**Saccharomyces cerevisiae Large ribosomal subunit protein uL13B (RPL16B)**

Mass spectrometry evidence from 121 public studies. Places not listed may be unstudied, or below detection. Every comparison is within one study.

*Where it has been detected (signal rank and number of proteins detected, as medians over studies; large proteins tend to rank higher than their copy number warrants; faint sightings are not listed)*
* cultured cells [#140 of 2700 (98 studies, middle half 80 to 230)]
* meiotic cells [#460 of 2600 (1 study)]
* colonies [#500 of 2500 (1 study)]
* yeast bread (Triticum aestivum with Saccharomyces cerevisiae) [#430 of 1400 (1 study)]

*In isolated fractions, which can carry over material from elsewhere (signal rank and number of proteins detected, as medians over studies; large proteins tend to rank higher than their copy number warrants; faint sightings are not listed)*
* cultured cells, carbonate-washed membranes [#5 of 2900 (1 study)]
* cultured cells, crude membranes [#22 of 3500 (1 study)]
* cultured cells, pellet fraction (high molecular weight complexes) [#27 of 830 (1 study)]
* cultured cells, polysome fraction F3 [#31 of 840 (1 study)]
* cultured cells, polysome fraction F4 [#32 of 810 (1 study)]
* cultured cells, monosome fraction F1 [#38 of 1000 (1 study)]
* cultured cells, polysome fraction F2 (disomes) [#40 of 920 (1 study)]
* cultured cells, 78,000 g pellet [#78 of 2800 (1 study)]
* cultured cells, heavy polysome fraction F5 [#39 of 680 (1 study)]
* cultured cells, 24,000 g pellet [#90 of 3400 (1 study)]
* cultured cells, ribosomes [#70 of 1900 (1 study)]
* cultured cells, 12,000 g pellet [#110 of 3600 (1 study)]
* cultured cells, ER membranes, Rtn1 immunoisolation [#90 of 2300 (1 study)]
* cultured cells, chromatin [#130 of 4300 (2 studies, 77 to 180)]
* cultured cells, size-exclusion fraction 6 (high molecular weight) [#49 of 580 (1 study)]
* cultured cells, size-exclusion fraction 5 (high molecular weight) [#51 of 610 (1 study)]
* cultured cells, 1,000 g pellet [#140 of 3900 (1 study)]
* cultured cells, 6,000 g pellet [#140 of 4000 (1 study)]
* cultured cells, cytosol [#120 of 2600 (1 study)]
* cultured cells, insoluble fraction [#140 of 3000 (2 studies, 89 to 190)]
* cultured cells, ER membranes, Elo3 immunoisolation [#120 of 2100 (1 study)]
* cultured cells, soluble fraction [#130 of 2200 (4 studies, 26 to 220)]
* cultured cells, 3,000 g pellet [#180 of 3900 (1 study)]
* cultured cells, mitochondria [#180 of 3000 (3 studies, 140 to 410)]
* cultured cells, vacuolar membrane [#340 of 2600 (1 study)]
* cultured cells, vacuoles [#310 of 2000 (2 studies, 200 to 420)]
* cultured cells, nucleus [#480 of 3400 (2 studies, 230 to 720)]

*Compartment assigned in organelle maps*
* ribosome [yeast cells]

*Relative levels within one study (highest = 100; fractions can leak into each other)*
* fractions of cultured cells: carbonate-washed membranes 100, crude membranes 60, whole 26, ER membranes, Rtn1 immunoisolation 15
* fractions of cultured cells: 100 kDa filter retentate 100, 30 kDa filter retentate 1, 50 kDa filter retentate 1
* fractions of cultured cells: 78,000 g pellet 100, 24,000 g pellet 36, cytosol 27, 12,000 g pellet 19, down to 6,000 g pellet 13

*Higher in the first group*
* 12 °C vs 30 °C — Saccharomyces cerevisiae bioethanol strain Ethanol Red grown in anaerobic glucose-limited chemostats — 3.8-fold (n=3)
* 0.45 mM H2O2 (15 min) vs untreated, monosome fraction — sucrose gradient fractions of formaldehyde-crosslinked cytoplasmic extracts from Saccharomyces cerevisiae BY4741 cells — 4-fold (n=4)
* 10 mM 3-AT (15 min) vs untreated, monosome fraction — sucrose gradient fractions of formaldehyde-crosslinked cytoplasmic extracts from Saccharomyces cerevisiae BY4741 cells — 4.9-fold (n=4)
* 2 h recovery vs YPE growth, wild type — Saccharomyces cerevisiae cells — 1.6-fold (n=3)

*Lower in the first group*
* tunicamycin (4 h) vs untreated — wild-type Saccharomyces cerevisiae cells grown in SCD medium — 1.8-fold (n=4)
* tunicamycin (4 h) vs untreated, in rpn4 deletion cells — wild-type Saccharomyces cerevisiae cells grown in SCD medium — 1.5-fold (n=4)
* 37 °C for 30 min then recovery at 25 °C vs 25 °C — soluble fraction of Saccharomyces cerevisiae cultures — 2.5-fold (n=3)
* 42 °C for 30 min then recovery at 25 °C vs 25 °C — soluble fraction of Saccharomyces cerevisiae cultures — 1.9-fold (n=3)
* 42 °C for 60 min vs 25 °C, Hsf1-depleted Msn2/4-deleted cells — Saccharomyces cerevisiae cells — 2.2-fold (n=3)
* Hsf1 depletion with Msn2/Msn4 deletion vs wild type, at 37 °C for 60 min — Saccharomyces cerevisiae cells — 1.8-fold (n=3)
* 10 h vs 0 h in sporulation medium — diploid SK1 budding yeast cells — 1.8-fold (n=3)
* 8 mM DTT (2 h) vs untreated — whole-cell homogenate of Saccharomyces cerevisiae (strain SSY122) cells grown in SCD medium — 2.1-fold (n=3)
* ethanol vs glucose as carbon source, wild type — Saccharomyces cerevisiae cells — 1.9-fold (n=4)

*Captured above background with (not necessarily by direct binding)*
* Nhp2-myc pull-down vs control pull-down — anti-myc immunoprecipitates from Saccharomyces cerevisiae cells — 5.1-fold (n=3)
* Myc-tagged wild-type Stm1 pull-down vs control pull-down — anti-Myc pull-downs from Saccharomyces cerevisiae cells — 9.8-fold (n=3)
* Myc-tagged N-terminal deletion Stm1 pull-down vs control pull-down — anti-Myc pull-downs from Saccharomyces cerevisiae cells — 8.4-fold (n=3)
* Stm1 pull-down vs GFP control pull-down — anti-c-Myc pull-downs from Saccharomyces cerevisiae cells treated with cycloheximide — 38-fold (n=3)
* Stm1 deltaIDR pull-down vs GFP control pull-down — anti-c-Myc pull-downs from Saccharomyces cerevisiae cells treated with cycloheximide — 27-fold (n=3)

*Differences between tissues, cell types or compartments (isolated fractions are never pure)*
* Elo3-isolated ER membranes vs whole cell lysate — Saccharomyces cerevisiae cells expressing Elo3 bait grown in SCD complete medium — 2.4-fold higher (n=3)
* Rtn1-isolated ER membranes vs whole cell lysate — Saccharomyces cerevisiae cells expressing Rtn1 bait grown in SCD complete medium — 3.3-fold higher (n=3)

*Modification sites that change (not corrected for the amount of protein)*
* S178 phosphorylation (P26785): starvation vs exponential growth — Saccharomyces cerevisiae BY4741 cells — quantified only in Exponential (n=2)
* S185 phosphorylation (P26785): starvation vs exponential growth — Saccharomyces cerevisiae BY4741 cells — 2.6-fold lower (n=2)
* S20 phosphorylation (P26785): nitrogen starvation vs exponential growth, wild type — Saccharomyces cerevisiae wild-type cells grown in synthetic dextrose complete medium — 1.7-fold higher (n=6)